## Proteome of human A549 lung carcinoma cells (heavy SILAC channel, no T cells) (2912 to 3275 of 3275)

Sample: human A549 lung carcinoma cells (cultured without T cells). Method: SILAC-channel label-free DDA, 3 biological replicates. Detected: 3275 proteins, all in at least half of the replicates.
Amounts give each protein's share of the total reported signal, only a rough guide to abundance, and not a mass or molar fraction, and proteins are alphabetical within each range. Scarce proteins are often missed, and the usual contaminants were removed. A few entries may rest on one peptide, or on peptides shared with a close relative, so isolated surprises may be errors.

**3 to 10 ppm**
- ABCF3 – ATP-binding cassette sub-family F member 3 [Q9NUQ8]
- ABHD12 – Lysophosphatidylserine lipase ABHD12 [Q8N2K0]
- ACOX3 – Peroxisomal acyl-coenzyme A oxidase 3 [O15254]
- ACSL4 – Long-chain-fatty-acid--CoA ligase 4 [O60488]
- ADD1 – Alpha-adducin [P35611]
- AFAP1L2 – Actin filament-associated protein 1-like 2 [Q8N4X5]
- AGL – Glycogen debranching enzyme [P35573]
- AKAP9 – A-kinase anchor protein 9 [Q99996]
- ALKBH5 – RNA demethylase ALKBH5 [Q6P6C2]
- AMPD2 – AMP deaminase 2 [Q01433]
- ANAPC2 – Anaphase-promoting complex subunit 2 [Q9UJX6]
- ARFGEF1 – Brefeldin A-inhibited guanine nucleotide-exchange protein 1 [Q9Y6D6]
- ARMC10 – Armadillo repeat-containing protein 10 [Q8N2F6]
- ARMT1 – Damage-control phosphatase ARMT1 [Q9H993]
- ATP2C1 – Calcium-transporting ATPase type 2C member 1 [P98194]
- ATPAF2 – ATP synthase mitochondrial F1 complex assembly factor 2 [Q8N5M1]
- CDC16 – Cell division cycle protein 16 homolog [Q13042]
- CDK11B/CDK11A – Cyclin-dependent kinase 11B [P21127]
- CGGBP1 – CGG triplet repeat-binding protein 1 [Q9UFW8]
- CHMP1B – Charged multivesicular body protein 1b [Q7LBR1]
- CHMP6 – Charged multivesicular body protein 6 [Q96FZ7]
- CHRAC1 – Chromatin accessibility complex protein 1 [Q9NRG0]
- CKS1B – Cyclin-dependent kinases regulatory subunit 1 [P61024]
- CLN6 – Ceroid-lipofuscinosis neuronal protein 6 [Q9NWW5]
- COG5 – Conserved oligomeric Golgi complex subunit 5 [Q9UP83]
- COMMD3 – COMM domain-containing protein 3 [Q9UBI1]
- COMMD5 – COMM domain-containing protein 5 [Q9GZQ3]
- COMMD9 – COMM domain-containing protein 9 [Q9P000]
- COQ8B – Atypical kinase COQ8B, mitochondrial [Q96D53]
- CUL4A – Cullin-4A [Q13619]
- CYP20A1 – Cytochrome P450 20A1 [Q6UW02]
- DAG1 – Dystroglycan 1 [Q14118]
- DECR2 – Peroxisomal 2,4-dienoyl-CoA reductase [(3E)-enoyl-CoA-producing] [Q9NUI1]
- DHX30 – ATP-dependent RNA helicase DHX30 [Q7L2E3]
- DNAJC19 – Mitochondrial import inner membrane translocase subunit TIM14 [Q96DA6]
- DST – Dystonin [Q03001]
- EARS2 – Nondiscriminating glutamyl-tRNA synthetase EARS2, mitochondrial [Q5JPH6]
- EIF2B3 – Translation initiation factor eIF2B subunit gamma [Q9NR50]
- EIF2B5 – Translation initiation factor eIF2B subunit epsilon [Q13144]
- ELP3 – Elongator complex protein 3 [Q9H9T3]
- EXOSC8 – Exosome complex component RRP43 [Q96B26]
- FNDC3A – Fibronectin type-III domain-containing protein 3A [Q9Y2H6]
- FNDC3B – Fibronectin type III domain-containing protein 3B [Q53EP0]
- FOSL2 – Fos-related antigen 2 [P15408]
- FOXK2 – Forkhead box protein K2 [Q01167]
- GHDC – GH3 domain-containing protein [Q8N2G8]
- GLDC – Glycine dehydrogenase (decarboxylating), mitochondrial [P23378]
- GNPAT – Dihydroxyacetone phosphate acyltransferase [O15228]
- GOLPH3L – Golgi phosphoprotein 3-like [Q9H4A5]
- GTF3C4 – General transcription factor 3C polypeptide 4 [Q9UKN8]
- HDGFL3 – Hepatoma-derived growth factor-related protein 3 [Q9Y3E1]
- HIGD1A/HIGD1C – HIG1 domain family member 1A, mitochondrial [Q9Y241]
- HMGCS1 – Hydroxymethylglutaryl-CoA synthase, cytoplasmic [Q01581]
- HTRA2 – Serine protease HTRA2, mitochondrial [O43464]
- IFT27 – Intraflagellar transport protein 27 homolog [Q9BW83]
- ITPRID2 – Protein ITPRID2 [P28290]
- KIF23 – Kinesin-like protein KIF23 [Q02241]
- LAMA5 – Laminin subunit alpha-5 [O15230]
- LAMB3 – Laminin subunit beta-3 [Q13751]
- LAMTOR3 – Ragulator complex protein LAMTOR3 [Q9UHA4]
- LBH – Protein LBH [Q53QV2]
- LYPLAL1 – Lysophospholipase-like protein 1 [Q5VWZ2]
- MAIP1 – m-AAA protease-interacting protein 1, mitochondrial [Q8WWC4]
- MCMBP – Mini-chromosome maintenance complex-binding protein [Q9BTE3]
- MICU1 – Calcium uptake protein 1, mitochondrial [Q9BPX6]
- MIPEP – Mitochondrial intermediate peptidase [Q99797]
- MRPL33 – Large ribosomal subunit protein bL33m [O75394]
- MRPS26 – Small ribosomal subunit protein mS26 [Q9BYN8]
- MRPS30 – Large ribosomal subunit protein mL65 [Q9NP92]
- MSRA – Mitochondrial peptide methionine sulfoxide reductase [Q9UJ68]
- MTFR1 – Mitochondrial fission regulator 1 [Q15390]
- MTMR12 – Myotubularin-related protein 12 [Q9C0I1]
- NAA25 – N-alpha-acetyltransferase 25, NatB auxiliary subunit [Q14CX7]
- NADSYN1 – Glutamine-dependent NAD(+) synthetase [Q6IA69]
- NCAPD2 – Condensin complex subunit 1 [Q15021]
- NCBP3 – Nuclear cap-binding protein subunit 3 [Q53F19]
- NCS1 – Neuronal calcium sensor 1 [P62166]
- NDUFAF4 – NADH dehydrogenase [ubiquinone] 1 alpha subcomplex assembly factor 4 [Q9P032]
- NFYC – Nuclear transcription factor Y subunit gamma [Q13952]
- NOP14 – Nucleolar protein 14 [P78316]
- NOP53 – Ribosome biogenesis protein NOP53 [Q9NZM5]
- NPC1 – NPC intracellular cholesterol transporter 1 [O15118]
- NRAS – GTPase NRas [P01111]
- NUBPL – Iron-sulfur cluster transfer protein NUBPL [Q8TB37]
- NUP85 – Nuclear pore complex protein Nup85 [Q9BW27]
- OSBPL8 – Oxysterol-binding protein-related protein 8 [Q9BZF1]
- OTUD6B – Deubiquitinase OTUD6B [Q8N6M0]
- PBK – Lymphokine-activated killer T-cell-originated protein kinase [Q96KB5]
- PCIF1 – mRNA (2'-O-methyladenosine-N(6)-)-methyltransferase [Q9H4Z3]
- PDIA5 – Protein disulfide-isomerase A5 [Q14554]
- PFN3 – Profilin-3 [P60673]
- PKP3 – Plakophilin-3 [Q9Y446]
- POLD1 – DNA polymerase delta catalytic subunit [P28340]
- POLR2L – DNA-directed RNA polymerases I, II, and III subunit RPABC5 [P62875]
- PPP1R12C – Protein phosphatase 1 regulatory subunit 12C [Q9BZL4]
- PSME4 – Proteasome activator complex subunit 4 [Q14997]
- PSMG1 – Proteasome assembly chaperone 1 [O95456]
- RAB32 – Ras-related protein Rab-32 [Q13637]
- RAB3A – Ras-related protein Rab-3A [P20336]
- RAB3D – Ras-related protein Rab-3D [O95716]
- RAB3GAP1 – Rab3 GTPase-activating protein catalytic subunit [Q15042]
- RABL6 – Rab-like protein 6 [Q3YEC7]
- REEP4 – Receptor expression-enhancing protein 4 [Q9H6H4]
- RHOF – Rho-related GTP-binding protein RhoF [Q9HBH0]
- RMDN1 – Regulator of microtubule dynamics protein 1 [Q96DB5]
- ROMO1 – Reactive oxygen species modulator 1 [P60602]
- RPA3 – Replication protein A 14 kDa subunit [P35244]
- RRP9 – U3 small nucleolar RNA-interacting protein 2 [O43818]
- SAAL1 – Protein SAAL1 [Q96ER3]
- SARG – Specifically androgen-regulated gene protein [Q9BW04]
- SCLY – Selenocysteine lyase [Q96I15]
- SCRN3 – Secernin-3 [Q0VDG4]
- SELENOS – Selenoprotein S [Q9BQE4]
- SEPTIN6 – Septin-6 [Q14141]
- SH3GLB1 – Endophilin-B1 [Q9Y371]
- SLC39A10 – Zinc transporter ZIP10 [Q9ULF5]
- SNX4 – Sorting nexin-4 [O95219]
- SP1 – Transcription factor Sp1 [P08047]
- SPRYD4 – SPRY domain-containing protein 4 [Q8WW59]
- SPTLC2 – Serine palmitoyltransferase 2 [O15270]
- STRN3 – Striatin-3 [Q13033]
- SUGP2 – SURP and G-patch domain-containing protein 2 [Q8IX01]
- SUN1 – SUN domain-containing protein 1 [O94901]
- THOC3 – THO complex subunit 3 [Q96J01]
- THOC6 – THO complex subunit 6 [Q86W42]
- TMF1 – TATA element modulatory factor [P82094]
- TOM1 – Target of Myb1 membrane trafficking protein [O60784]
- TSR1 – Pre-rRNA-processing protein TSR1 homolog [Q2NL82]
- UBE2G1 – Ubiquitin-conjugating enzyme E2 G1 [P62253]
- UBE2L6 – Ubiquitin/ISG15-conjugating enzyme E2 L6 [O14933]
- UBL4A – Ubiquitin-like protein 4A [P11441]
- UQCC1 – Ubiquinol-cytochrome c reductase complex assembly factor 1 [Q9NVA1]
- USP11 – Ubiquitin carboxyl-terminal hydrolase 11 [P51784]
- UTP3 – Something about silencing protein 10 [Q9NQZ2]
- VAC14 – Protein VAC14 homolog [Q08AM6]
- VEZT – Vezatin [Q9HBM0]
- VIPAS39 – Spermatogenesis-defective protein 39 homolog [Q9H9C1]
- VMP1 – Vacuole membrane protein 1 [Q96GC9]
- VPS18 – Vacuolar protein sorting-associated protein 18 homolog [Q9P253]
- VPS33B – Vacuolar protein sorting-associated protein 33B [Q9H267]
- WASF2 – Actin-binding protein WASF2 [Q9Y6W5]
- WDR77 – Methylosome protein WDR77 [Q9BQA1]
- YIPF6 – Protein YIPF6 [Q96EC8]
- YTHDF1 – YTH domain-containing family protein 1 [Q9BYJ9]
- ZCCHC10 – Zinc finger CCHC domain-containing protein 10 [Q8TBK6]
- ZNF593 – Zinc finger protein 593 [O00488]

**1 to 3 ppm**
- AAR2 – Protein AAR2 homolog [Q9Y312]
- ACOT8 – Acyl-coenzyme A thioesterase 8 [O14734]
- AKT2 – RAC-beta serine/threonine-protein kinase [P31751]
- ALDH1A3 – Retinaldehyde dehydrogenase 3 [P47895]
- ALG1 – Chitobiosyldiphosphodolichol beta-mannosyltransferase [Q9BT22]
- ANAPC4 – Anaphase-promoting complex subunit 4 [Q9UJX5]
- ANLN – Anillin [Q9NQW6]
- AP3S1 – AP-3 complex subunit sigma-1 [Q92572]
- APIP – Methylthioribulose-1-phosphate dehydratase [Q96GX9]
- ARHGAP35 – Rho GTPase-activating protein 35 [Q9NRY4]
- ARHGEF10 – Rho guanine nucleotide exchange factor 10 [O15013]
- ARIH1 – E3 ubiquitin-protein ligase ARIH1 [Q9Y4X5]
- ARL15 – ADP-ribosylation factor-like protein 15 [Q9NXU5]
- ATAD2 – ATPase family AAA domain-containing protein 2 [Q6PL18]
- ATG5 – Autophagy protein 5 [Q9H1Y0]
- ATP6V1D – V-type proton ATPase subunit D [Q9Y5K8]
- BCAM – Basal cell adhesion molecule [P50895]
- BCL10 – B-cell lymphoma/leukemia 10 [O95999]
- BORCS5 – BLOC-1-related complex subunit 5 [Q969J3]
- BUB1B – Mitotic checkpoint serine/threonine-protein kinase BUB1 beta [O60566]
- C1orf174 – UPF0688 protein C1orf174 [Q8IYL3]
- C6orf120 – UPF0669 protein C6orf120 [Q7Z4R8]
- CAMK1 – Calcium/calmodulin-dependent protein kinase type 1 [Q14012]
- CAMLG – Guided entry of tail-anchored proteins factor CAMLG [P49069]
- CASK – Peripheral plasma membrane protein CASK [O14936]
- CCNH – Cyclin-H [P51946]
- CCNY – Cyclin-Y [Q8ND76]
- CDIPT – CDP-diacylglycerol--inositol 3-phosphatidyltransferase [O14735]
- CDK2 – Cyclin-dependent kinase 2 [P24941]
- CHCHD1 – Small ribosomal subunit protein mS37 [Q96BP2]
- CHMP1A – Charged multivesicular body protein 1a [Q9HD42]
- COG7 – Conserved oligomeric Golgi complex subunit 7 [P83436]
- COMMD2 – COMM domain-containing protein 2 [Q86X83]
- COMMD3-BMI1 – Polycomb complex protein BMI-1 [R4GMX3]
- COMMD6 – COMM domain-containing protein 6 [Q7Z4G1]
- COMMD8 – COMM domain-containing protein 8 [Q9NX08]
- CRIPT – Cysteine-rich PDZ-binding protein [Q9P021]
- CRTAP – Cartilage-associated protein [O75718]
- CSNK2A2 – Casein kinase II subunit alpha' [P19784]
- CTCF – Transcriptional repressor CTCF [P49711]
- CYFIP2 – Cytoplasmic FMR1-interacting protein 2 [Q96F07]
- DCTN5 – Dynactin subunit 5 [Q9BTE1]
- DDX31 – ATP-dependent DNA helicase DDX31 [Q9H8H2]
- DDX51 – ATP-dependent RNA helicase DDX51 [Q8N8A6]
- DDX54 – ATP-dependent RNA helicase DDX54 [Q8TDD1]
- DERA – Deoxyribose-phosphate aldolase [Q9Y315]
- DHODH – Dihydroorotate dehydrogenase (quinone), mitochondrial [Q02127]
- DNAJC12 – DnaJ homolog subfamily C member 12 [Q9UKB3]
- DOCK5 – Dedicator of cytokinesis protein 5 [Q9H7D0]
- DOHH – Deoxyhypusine hydroxylase [Q9BU89]
- DPF2 – Zinc finger protein ubi-d4 [Q92785]
- DUS2 – tRNA-dihydrouridine(20) synthase [NAD(P)+]-like [Q9NX74]
- DUSP12 – Dual specificity protein phosphatase 12 [Q9UNI6]
- DUSP23 – Dual specificity protein phosphatase 23 [Q9BVJ7]
- EDC3 – Enhancer of mRNA-decapping protein 3 [Q96F86]
- EIF4E2 – Eukaryotic translation initiation factor 4E type 2 [O60573]
- EMP3 – Epithelial membrane protein 3 [P54852]
- EXOSC1 – Exosome complex component CSL4 [Q9Y3B2]
- FAF1 – FAS-associated factor 1 [Q9UNN5]
- FASTKD5 – FAST kinase domain-containing protein 5, mitochondrial [Q7L8L6]
- FGF2 – Fibroblast growth factor 2 [P09038]
- FLAD1 – FAD synthase [Q8NFF5]
- FNBP4 – Formin-binding protein 4 [Q8N3X1]
- FOXK1 – Forkhead box protein K1 [P85037]
- FUCA1 – Tissue alpha-L-fucosidase [P04066]
- FUCA2 – Plasma alpha-L-fucosidase [Q9BTY2]
- GALK2 – N-acetylgalactosamine kinase [Q01415]
- GCA – Grancalcin [P28676]
- GCC2 – GRIP and coiled-coil domain-containing protein 2 [Q8IWJ2]
- GFER – FAD-linked sulfhydryl oxidase ALR [P55789]
- GHITM – Growth hormone-inducible transmembrane protein [Q9H3K2]
- GLYR1 – Cytokine-like nuclear factor N-PAC [Q49A26]
- GMPPA – Mannose-1-phosphate guanylyltransferase regulatory subunit alpha [Q96IJ6]
- GNL2 – Nucleolar GTP-binding protein 2 [Q13823]
- GNPDA2 – Glucosamine-6-phosphate deaminase 2 [Q8TDQ7]
- GOLT1B – Vesicle transport protein GOT1B [Q9Y3E0]
- GPN1 – GPN-loop GTPase 1 [Q9HCN4]
- GPX8 – Probable glutathione peroxidase 8 [Q8TED1]
- GTF2E2 – Transcription initiation factor IIE subunit beta [P29084]
- HAX1 – HCLS1-associated protein X-1 [O00165]
- HECTD1 – E3 ubiquitin-protein ligase HECTD1 [Q9ULT8]
- HIF1AN – Hypoxia-inducible factor 1-alpha inhibitor [Q9NWT6]
- HINT3 – Adenosine 5'-monophosphoramidase HINT3 [Q9NQE9]
- INPP4B – Inositol polyphosphate 4-phosphatase type II [O15327]
- INTS4 – Integrator complex subunit 4 [Q96HW7]
- ISOC1 – Isochorismatase domain-containing protein 1 [Q96CN7]
- ITPRIP – Inositol 1,4,5-trisphosphate receptor-interacting protein [Q8IWB1]
- ITSN2 – Intersectin-2 [Q9NZM3]
- KYAT3 – Kynurenine--oxoglutarate transaminase 3 [Q6YP21]
- LIMD1 – LIM domain-containing protein 1 [Q9UGP4]
- LYN – Tyrosine-protein kinase Lyn [P07948]
- MACROD1 – ADP-ribose glycohydrolase MACROD1 [Q9BQ69]
- MCRIP1 – Mapk-regulated corepressor-interacting protein 1 [C9JLW8]
- MED4 – Mediator of RNA polymerase II transcription subunit 4 [Q9NPJ6]
- METTL14 – N(6)-adenosine-methyltransferase non-catalytic subunit METTL14 [Q9HCE5]
- MICU2 – Calcium uptake protein 2, mitochondrial [Q8IYU8]
- MIF4GD – MIF4G domain-containing protein [A9UHW6]
- MINPP1 – Multiple inositol polyphosphate phosphatase 1 [Q9UNW1]
- MLH1 – DNA mismatch repair protein Mlh1 [P40692]
- MLYCD – Malonyl-CoA decarboxylase, mitochondrial [O95822]
- MON2 – Protein MON2 homolog [Q7Z3U7]
- MPG – DNA-3-methyladenine glycosylase [P29372]
- MPI – Mannose-6-phosphate isomerase [P34949]
- MRGBP – MRG/MORF4L-binding protein [Q9NV56]
- MRPL15 – Large ribosomal subunit protein uL15m [Q9P015]
- MRPS11 – Small ribosomal subunit protein uS11m [P82912]
- NDUFAF5 – Arginine-hydroxylase NDUFAF5, mitochondrial [Q5TEU4]
- NECAP1 – Adaptin ear-binding coat-associated protein 1 [Q8NC96]
- NELFB – Negative elongation factor B [Q8WX92]
- NEO1 – Neogenin [Q92859]
- NOB1 – RNA-binding protein NOB1 [Q9ULX3]
- NOMO1 – BOS complex subunit NOMO1 [Q15155]
- NRBP1 – Nuclear receptor-binding protein [Q9UHY1]
- NRP2 – Neuropilin-2 [O60462]
- NSUN5 – 28S rRNA (cytosine-C(5))-methyltransferase [Q96P11]
- NTHL1 – Endonuclease III-like protein 1 [P78549]
- OCRL – Inositol polyphosphate 5-phosphatase OCRL [Q01968]
- ODR4 – Protein odr-4 homolog [Q5SWX8]
- OSBPL11 – Oxysterol-binding protein-related protein 11 [Q9BXB4]
- OSGEP – tRNA N6-adenosine threonylcarbamoyltransferase [Q9NPF4]
- PACS1 – Phosphofurin acidic cluster sorting protein 1 [Q6VY07]
- PALS1 – Protein PALS1 [Q8N3R9]
- PARD3 – Partitioning defective 3 homolog [Q8TEW0]
- PDS5B – Sister chromatid cohesion protein PDS5 homolog B [Q9NTI5]
- PEX11B – Peroxisomal membrane protein 11B [O96011]
- PHAX – Phosphorylated adapter RNA export protein [Q9H814]
- PHKA1 – Phosphorylase b kinase regulatory subunit alpha, skeletal muscle isoform [P46020]
- PIP4K2B – Phosphatidylinositol 5-phosphate 4-kinase type-2 beta [P78356]
- PLCB3 – 1-phosphatidylinositol 4,5-bisphosphate phosphodiesterase beta-3 [Q01970]
- PLCD3 – 1-phosphatidylinositol 4,5-bisphosphate phosphodiesterase delta-3 [Q8N3E9]
- PNKP – Bifunctional polynucleotide phosphatase/kinase [Q96T60]
- POLR2G – DNA-directed RNA polymerase II subunit RPB7 [P62487]
- POLR3D – DNA-directed RNA polymerase III subunit RPC4 [P05423]
- POP1 – Ribonucleases P/MRP protein subunit POP1 [Q99575]
- PPFIBP1 – Liprin-beta-1 [Q86W92]
- PPIH – Peptidyl-prolyl cis-trans isomerase H [O43447]
- PPP1R21 – Protein phosphatase 1 regulatory subunit 21 [Q6ZMI0]
- PPP2R5C – Serine/threonine-protein phosphatase 2A 56 kDa regulatory subunit gamma isoform [Q13362]
- PPP4R1 – Serine/threonine-protein phosphatase 4 regulatory subunit 1 [Q8TF05]
- PPP4R3A – Serine/threonine-protein phosphatase 4 regulatory subunit 3A [Q6IN85]
- PRIM1 – DNA primase small subunit [P49642]
- PRORP – Mitochondrial ribonuclease P catalytic subunit [O15091]
- PRRC2B – Protein PRRC2B [Q5JSZ5]
- PSMB10 – Proteasome subunit beta type-10 [P40306]
- PTBP2 – Polypyrimidine tract-binding protein 2 [Q9UKA9]
- PTRH1 – Peptidyl-tRNA hydrolase [Q86Y79]
- RAB2B – Ras-related protein Rab-2B [Q8WUD1]
- RALA – Ras-related protein Ral-A [P11233]
- RAP2B – Ras-related protein Rap-2b [P61225]
- RASA1 – Ras GTPase-activating protein 1 [P20936]
- RBBP9 – Serine hydrolase RBBP9 [O75884]
- RBKS – Ribokinase [Q9H477]
- RBM12B – RNA-binding protein 12B [Q8IXT5]
- RBM26 – RNA-binding protein 26 [Q5T8P6]
- RBM33 – RNA-binding protein 33 [Q96EV2]
- RCOR1 – REST corepressor 1 [Q9UKL0]
- REPS1 – RalBP1-associated Eps domain-containing protein 1 [Q96D71]
- RHOT1 – Mitochondrial Rho GTPase 1 [Q8IXI2]
- ROCK1 – Rho-associated protein kinase 1 [Q13464]
- RPP25L – Ribonuclease P protein subunit p25-like protein [Q8N5L8]
- RPP40 – Ribonuclease P protein subunit p40 [O75818]
- SAMD1 – Sterile alpha motif domain-containing protein 1 [Q6SPF0]
- SAMD9L – Sterile alpha motif domain-containing protein 9-like [Q8IVG5]
- SAP30BP – SAP30-binding protein [Q9UHR5]
- SCAF11 – Protein SCAF11 [Q99590]
- SDF2 – Stromal cell-derived factor 2 [Q99470]
- SELENOO – Protein adenylyltransferase SelO, mitochondrial [Q9BVL4]
- SGF29 – SAGA-associated factor 29 [Q96ES7]
- SGPL1 – Sphingosine-1-phosphate lyase 1 [O95470]
- SH2D4A – SH2 domain-containing protein 4A [Q9H788]
- SLC27A4 – Long-chain fatty acid transport protein 4 [Q6P1M0]
- SLC5A6 – Sodium-dependent multivitamin transporter [Q9Y289]
- SMAD2 – Mothers against decapentaplegic homolog 2 [Q15796]
- SMARCA4 – SWI/SNF-related matrix-associated actin-dependent regulator of chromatin subfamily A member 4 [P51532]
- SRFBP1 – Serum response factor-binding protein 1 [Q8NEF9]
- SRPK1 – SRSF protein kinase 1 [Q96SB4]
- STAT5B – Signal transducer and activator of transcription 5B [P51692]
- STAT6 – Signal transducer and activator of transcription 6 [P42226]
- STK3 – Serine/threonine-protein kinase 3 [Q13188]
- SURF1 – Surfeit locus protein 1 [Q15526]
- TAF4 – Transcription initiation factor TFIID subunit 4 [O00268]
- TBC1D9B – TBC1 domain family member 9B [Q66K14]
- THEM4 – Acyl-coenzyme A thioesterase THEM4 [Q5T1C6]
- TMEM167A – Protein kish-A [Q8TBQ9]
- TMEM192 – Transmembrane protein 192 [Q8IY95]
- TOM1L2 – TOM1-like protein 2 [Q6ZVM7]
- TP53I11 – Tumor protein p53-inducible protein 11 [O14683]
- TP53RK – EKC/KEOPS complex subunit TP53RK [Q96S44]
- TRIM23 – E3 ubiquitin-protein ligase TRIM23 [P36406]
- TRMT1 – tRNA (guanine(26)-N(2))-dimethyltransferase [Q9NXH9]
- TSEN15 – tRNA-splicing endonuclease subunit Sen15 [Q8WW01]
- TSPYL5 – Testis-specific Y-encoded-like protein 5 [Q86VY4]
- TTC17 – Tetratricopeptide repeat protein 17 [Q96AE7]
- TYSND1 – Peroxisomal leader peptide-processing protease [Q2T9J0]
- UBE3C – Ubiquitin-protein ligase E3C [Q15386]
- UBE4A – Ubiquitin conjugation factor E4 A [Q14139]
- UQCR11 – Cytochrome b-c1 complex subunit 10 [O14957]
- USE1 – Vesicle transport protein USE1 [Q9NZ43]
- USP15 – Ubiquitin carboxyl-terminal hydrolase 15 [Q9Y4E8]
- USP8 – Ubiquitin carboxyl-terminal hydrolase 8 [P40818]
- UTP6 – U3 small nucleolar RNA-associated protein 6 homolog [Q9NYH9]
- WASH6P – WAS protein family homolog 6 [Q9NQA3]
- WDHD1 – WD repeat and HMG-box DNA-binding protein 1 [O75717]
- XPNPEP1 – Xaa-Pro aminopeptidase 1 [Q9NQW7]
- XPNPEP3 – Xaa-Pro aminopeptidase 3 [Q9NQH7]
- XPO4 – Exportin-4 [Q9C0E2]
- YBEY – Endoribonuclease YbeY [P58557]
- ZFYVE16 – Zinc finger FYVE domain-containing protein 16 [Q7Z3T8]
- ZMAT2 – Zinc finger matrin-type protein 2 [Q96NC0]

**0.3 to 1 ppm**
- ACTR5 – Actin-related protein 5 [Q9H9F9]
- AKT1 – RAC-alpha serine/threonine-protein kinase [P31749]
- ASCC2 – Activating signal cointegrator 1 complex subunit 2 [Q9H1I8]
- BUD31 – Protein BUD31 homolog [P41223]
- PIGO – GPI ethanolamine phosphate transferase 3, catalytic subunit [Q8TEQ8]
- POLR3C – DNA-directed RNA polymerase III subunit RPC3 [Q9BUI4]
- SARM1 – NAD(+) hydrolase SARM1 [Q6SZW1]
- SCFD2 – Sec1 family domain-containing protein 2 [Q8WU76]
- TMEM201 – Transmembrane protein 201 [Q5SNT2]